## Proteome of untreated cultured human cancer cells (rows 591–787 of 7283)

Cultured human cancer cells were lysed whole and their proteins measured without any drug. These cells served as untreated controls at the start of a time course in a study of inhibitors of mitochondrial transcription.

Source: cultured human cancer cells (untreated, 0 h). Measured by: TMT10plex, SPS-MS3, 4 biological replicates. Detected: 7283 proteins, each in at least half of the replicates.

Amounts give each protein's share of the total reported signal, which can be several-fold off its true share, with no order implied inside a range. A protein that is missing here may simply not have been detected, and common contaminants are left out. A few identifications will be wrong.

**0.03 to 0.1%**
• ACO1 – Cytoplasmic aconitate hydratase [P21399]
• ANP32A – Acidic leucine-rich nuclear phosphoprotein 32 family member A [P39687]
• ATP5PD – ATP synthase peripheral stalk subunit d, mitochondrial [O75947]
• C19orf53 – Leydig cell tumor 10 kDa protein homolog [Q9UNZ5]
• CDC5L – Cell division cycle 5-like protein [Q99459]
• CEBPZ – CCAAT/enhancer-binding protein zeta [Q03701]
• CEP170 – Centrosomal protein of 170 kDa [Q5SW79]
• CPSF7 – Cleavage and polyadenylation specificity factor subunit 7 [Q8N684]
• DBN1 – Drebrin [Q16643]
• DCTN1 – Dynactin subunit 1 [Q14203]
• DDX27 – Probable ATP-dependent RNA helicase DDX27 [Q96GQ7]
• FBL – rRNA 2'-O-methyltransferase fibrillarin [P22087]
• FEN1 – Flap endonuclease 1 [P39748]
• FUBP3 – Far upstream element-binding protein 3 [Q96I24]
• GLOD4 [F6TLX2]
• GOLGA4 – Golgin subfamily A member 4 [Q13439]
• GTF3C1 – General transcription factor 3C polypeptide 1 [Q12789]
• HNRNPUL1 – Heterogeneous nuclear ribonucleoprotein U-like protein 1 [Q9BUJ2]
• ILF2 – Interleukin enhancer-binding factor 2 [Q12905]
• IQGAP1 – Ras GTPase-activating-like protein IQGAP1 [P46940]
• LAP3 – Cytosol aminopeptidase [P28838]
• LGALS1 – Galectin-1 [P09382]
• MRPS15 – Small ribosomal subunit protein uS15m [P82914]
• MYO1C – Unconventional myosin-Ic [F5H6E2]
• NAT10 – RNA cytidine acetyltransferase [Q9H0A0]
• NOP58 – Nucleolar protein 58 [Q9Y2X3]
• NUP98 – Nuclear pore complex protein Nup98-Nup96 [P52948]
• PCBP1 – Poly(rC)-binding protein 1 [Q15365]
• POLR3A – DNA-directed RNA polymerase III subunit RPC1 [O14802]
• PRPS2 – Ribose-phosphate pyrophosphokinase 2 [P11908]
• PSMA3 – Proteasome subunit alpha type-3 [P25788]
• PYGL – Glycogen phosphorylase, liver form [P06737]
• RABGAP1 – Rab GTPase-activating protein 1 [Q9Y3P9]
• RAD23B – UV excision repair protein RAD23 homolog B [P54727]
• RAN – GTP-binding nuclear protein Ran [P62826]
• RBM17 – Splicing factor 45 [Q96I25]
• RPL24 – Large ribosomal subunit protein eL24 [P83731]
• RPL36A – Large ribosomal subunit protein eL42 [P83881]
• RPL37A – Large ribosomal subunit protein eL43 [P61513]
• RTRAF – RNA transcription, translation and transport factor protein [Q9Y224]
• SAFB2 – Scaffold attachment factor B2 [Q14151]
• SEC16A – Protein transport protein Sec16A [O15027]
• SLTM – SAFB-like transcription modulator [Q9NWH9]
• SNRPD1 – Small nuclear ribonucleoprotein Sm D1 [P62314]
• SRP54 – Signal recognition particle subunit SRP54 [P61011]
• SUGP2 – SURP and G-patch domain-containing protein 2 [Q8IX01]
• SUPT6H – Transcription elongation factor SPT6 [Q7KZ85]
• TAF15 – TATA-binding protein-associated factor 2N [Q92804]
• TUBG1 – Tubulin gamma-1 chain [P23258]
• U2AF2 – Splicing factor U2AF 65 kDa subunit [P26368]
• U2SURP – U2 snRNP-associated SURP motif-containing protein [O15042]
• UGDH – UDP-glucose 6-dehydrogenase [O60701]
• UQCRC1 – Cytochrome b-c1 complex subunit 1, mitochondrial [P31930]
• WDR43 – WD repeat-containing protein 43 [Q15061]

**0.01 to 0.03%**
• ACAA2 – 3-ketoacyl-CoA thiolase, mitochondrial [P42765]
• ACADM – Medium-chain specific acyl-CoA dehydrogenase, mitochondrial [P11310]
• ACTR2 – Actin-related protein 2 [P61160]
• AFG3L2 – Mitochondrial inner membrane m-AAA protease component AFG3L2 [Q9Y4W6]
• AHNAK – Neuroblast differentiation-associated protein AHNAK [Q09666]
• AK2 – Adenylate kinase 2, mitochondrial [P54819]
• AKR1B1 – Aldo-keto reductase family 1 member B1 [P15121]
• ANKHD1 – Ankyrin repeat and KH domain-containing protein 1 [Q8IWZ3]
• ARHGAP1 – Rho GTPase-activating protein 1 [Q07960]
• ATAD3B – ATPase family AAA domain-containing protein 3B [Q5T9A4]
• BAG6 – Large proline-rich protein BAG6 [P46379]
• BZW1 – eIF5-mimic protein 2 [Q7L1Q6]
• CALU – Calumenin [O43852]
• CANX – Calnexin [P27824]
• CARS1 – Cysteine--tRNA ligase, cytoplasmic [P49589]
• CCDC6 – Coiled-coil domain-containing protein 6 [Q16204]
• CCDC88A – Girdin [Q3V6T2]
• CHAMP1 – Chromosome alignment-maintaining phosphoprotein 1 [Q96JM3]
• CHD1L – Chromodomain-helicase-DNA-binding protein 1-like [Q86WJ1]
• CHORDC1 – Cysteine and histidine-rich domain-containing protein 1 [Q9UHD1]
• CLIC4 – Chloride intracellular channel protein 4 [Q9Y696]
• CNBP – CCHC-type zinc finger nucleic acid binding protein [P62633]
• CNN3 – Calponin-3 [Q15417]
• COX5B – Cytochrome c oxidase subunit 5B, mitochondrial [P10606]
• COX6B1 – Cytochrome c oxidase subunit 6B1 [P14854]
• CSNK2A1/CSNK2A3 – Casein kinase II subunit alpha [P68400]
• CTNNB1 – Catenin beta-1 [P35222]
• CTNND1 – Catenin delta-1 [O60716]
• CUL3 – Cullin-3 [Q13618]
• DARS1 – Aspartate--tRNA ligase, cytoplasmic [P14868]
• DDB1 – DNA damage-binding protein 1 [Q16531]
• DDX10 – Probable ATP-dependent RNA helicase DDX10 [Q13206]
• DDX19A – ATP-dependent RNA helicase DDX19A [Q9NUU7]
• DDX39B – Spliceosome RNA helicase DDX39B [Q13838]
• DDX56 – Probable ATP-dependent RNA helicase DDX56 [Q9NY93]
• DHX15 – ATP-dependent RNA helicase DHX15 [O43143]
• DHX30 – ATP-dependent RNA helicase DHX30 [Q7L2E3]
• DIDO1 – Death-inducer obliterator 1 [Q9BTC0]
• DOCK7 – Dedicator of cytokinesis protein 7 [Q96N67]
• DYNC1I2 – Cytoplasmic dynein 1 intermediate chain 2 [Q13409]
• ECHS1 – Enoyl-CoA hydratase, mitochondrial [P30084]
• EFL1 – Elongation factor-like GTPase 1 [Q7Z2Z2]
• EIF2A – Eukaryotic translation initiation factor 2A [Q9BY44]
• EIF3J – Eukaryotic translation initiation factor 3 subunit J [O75822]
• ESYT1 – Extended synaptotagmin-1 [Q9BSJ8]
• FAM120A – Constitutive coactivator of PPAR-gamma-like protein 1 [Q9NZB2]
• FDXR – NADPH:adrenodoxin oxidoreductase, mitochondrial [P22570]
• G3BP1 – Ras GTPase-activating protein-binding protein 1 [Q13283]
• GATAD2A – Transcriptional repressor p66-alpha [Q86YP4]
• GATD3 – Glutamine amidotransferase-like class 1 domain-containing protein 3, mitochondrial [P0DPI2]
• GLO1 – Lactoylglutathione lyase [Q04760]
• HDGF – Hepatoma-derived growth factor [P51858]
• HGF – Hepatocyte growth factor [P14210]
• HK2 – Hexokinase-2 [P52789]
• HNRNPF – Heterogeneous nuclear ribonucleoprotein F [P52597]
• HSP90AB2P – Putative heat shock protein HSP 90-beta 2 [Q58FF8]
• HSPA4L – Heat shock 70 kDa protein 4L [O95757]
• IST1 – IST1 homolog [P53990]
• KDM1A – Lysine-specific histone demethylase 1A [O60341]
• LAMB2 – Laminin subunit beta-2 [P55268]
• LMNA – Prelamin-A/C [P02545]
• MAPK1 – Mitogen-activated protein kinase 1 [P28482]
• MARCKSL1 – MARCKS-related protein [P49006]
• MIA3 – Transport and Golgi organization protein 1 homolog [Q5JRA6]
• MPDZ – Multiple PDZ domain protein [O75970]
• MRPL16 – Large ribosomal subunit protein uL16m [Q9NX20]
• MRPL17 – Large ribosomal subunit protein bL17m [Q9NRX2]
• NDUFAF2 – NADH dehydrogenase [ubiquinone] 1 alpha subcomplex assembly factor 2 [Q8N183]
• NIFK – MKI67 FHA domain-interacting nucleolar phosphoprotein [Q9BYG3]
• NOC3L – Nucleolar complex protein 3 homolog [Q8WTT2]
• NOP14 – Nucleolar protein 14 [P78316]
• NSFL1C – NSFL1 cofactor p47 [Q9UNZ2]
• NSUN2 – RNA cytosine C(5)-methyltransferase NSUN2 [Q08J23]
• NUP153 – Nuclear pore complex protein Nup153 [P49790]
• NUP93 – Nuclear pore complex protein Nup93 [Q8N1F7]
• OCIAD1 – OCIA domain-containing protein 1 [Q9NX40]
• OPA1 – Dynamin-like GTPase OPA1, mitochondrial [E5KLJ9]
• PAICS – Bifunctional phosphoribosylaminoimidazole carboxylase/phosphoribosylaminoimidazole succinocarboxamide synthetase [P22234]
• PAK2 – Serine/threonine-protein kinase PAK 2 [Q13177]
• PBK – Lymphokine-activated killer T-cell-originated protein kinase [Q96KB5]
• PFDN2 – Prefoldin subunit 2 [Q9UHV9]
• PLS3 – Plastin-3 [P13797]
• POLDIP3 – Polymerase delta-interacting protein 3 [Q9BY77]
• POLR1A – DNA-directed RNA polymerase I subunit RPA1 [O95602]
• POLR1G – DNA-directed RNA polymerase I subunit RPA34 [O15446]
• POLR2A – DNA-directed RNA polymerase II subunit RPB1 [P24928]
• POLR2B – DNA-directed RNA polymerase II subunit RPB2 [P30876]
• PPA1 – Inorganic pyrophosphatase [Q15181]
• PPP5C – Serine/threonine-protein phosphatase 5 [P53041]
• PRPF31 – U4/U6 small nuclear ribonucleoprotein Prp31 [Q8WWY3]
• PRPF4 – U4/U6 small nuclear ribonucleoprotein Prp4 [O43172]
• PRPF6 – Pre-mRNA-processing factor 6 [O94906]
• PRRC2A – Protein PRRC2A [P48634]
• PRRC2B – Protein PRRC2B [Q5JSZ5]
• PSAP – Prosaposin [P07602]
• PSMC2 – 26S proteasome regulatory subunit 7 [P35998]
• PSMD11 – 26S proteasome non-ATPase regulatory subunit 11 [O00231]
• PSPC1 – Paraspeckle component 1 [Q8WXF1]
• PTPN1 – Tyrosine-protein phosphatase non-receptor type 1 [P18031]
• PUS7 – Pseudouridylate synthase 7 homolog [Q96PZ0]
• RAB3GAP2 – Rab3 GTPase-activating protein non-catalytic subunit [Q9H2M9]
• RBM28 – RNA-binding protein 28 [Q9NW13]
• RCC1 – Regulator of chromosome condensation [P18754]
• RDX – Radixin [P35241]
• RHOA – Transforming protein RhoA [P61586]
• RIF1 – Telomere-associated protein RIF1 [Q5UIP0]
• RNF20 – E3 ubiquitin-protein ligase BRE1A [Q5VTR2]
• RO60 – RNA-binding protein RO60 [P10155]
• ROCK1 – Rho-associated protein kinase 1 [Q13464]
• RPL11 – Large ribosomal subunit protein uL5 [P62913]
• RPL27 – Large ribosomal subunit protein eL27 [P61353]
• RPL35A – Large ribosomal subunit protein eL33 [P18077]
• RPS13 – Small ribosomal subunit protein uS15 [P62277]
• RPS21 – Small ribosomal subunit protein eS21 [P63220]
• RRP12 – RRP12-like protein [Q5JTH9]
• RTCB – RNA-splicing ligase RtcB homolog [Q9Y3I0]
• SART3 – Spliceosome associated factor 3, U4/U6 recycling protein [Q15020]
• SBDS – Ribosome maturation protein SBDS [Q9Y3A5]
• SCP2 – Sterol carrier protein 2 [P22307]
• SDHB – Succinate dehydrogenase [ubiquinone] iron-sulfur subunit, mitochondrial [P21912]
• SLK – STE20-like serine/threonine-protein kinase [Q9H2G2]
• SMARCA4 – SWI/SNF-related matrix-associated actin-dependent regulator of chromatin subfamily A member 4 [P51532]
• SNRNP40 – U5 small nuclear ribonucleoprotein 40 kDa protein [Q96DI7]
• SPTBN2 – Spectrin beta chain, non-erythrocytic 2 [O15020]
• SRP68 – Signal recognition particle subunit SRP68 [Q9UHB9]
• SRSF2 – Serine/arginine-rich splicing factor 2 [Q01130]
• SYNM – Synemin [O15061]
• TBL2 – Transducin beta-like protein 2 [Q9Y4P3]
• TFRC – Transferrin receptor protein 1 [P02786]
• THOP1 – Thimet oligopeptidase [P52888]
• TJP1 – Tight junction protein 1 [Q07157]
• TMPO – Lamina-associated polypeptide 2, isoform alpha [P42166]
• TMSB4X – Thymosin beta-4 [P62328]
• TRMT10C – tRNA methyltransferase 10 homolog C [Q7L0Y3]
• TTF2 – Transcription termination factor 2 [Q9UNY4]
• U2AF1 – Splicing factor U2AF 35 kDa subunit [Q01081]
• UFL1 – E3 UFM1-protein ligase 1 [O94874]
• UMPS – Uridine 5'-monophosphate synthase [P11172]
• UQCRFS1/UQCRFS1P1 – Cytochrome b-c1 complex subunit Rieske, mitochondrial [P47985]
• USP14 – Ubiquitin carboxyl-terminal hydrolase 14 [P54578]
• UTP14A – U3 small nucleolar RNA-associated protein 14 homolog A [Q9BVJ6]
• VDAC1 – Non-selective voltage-gated ion channel VDAC1 [P21796]
• ZC3H14 – Zinc finger CCCH domain-containing protein 14 [Q6PJT7]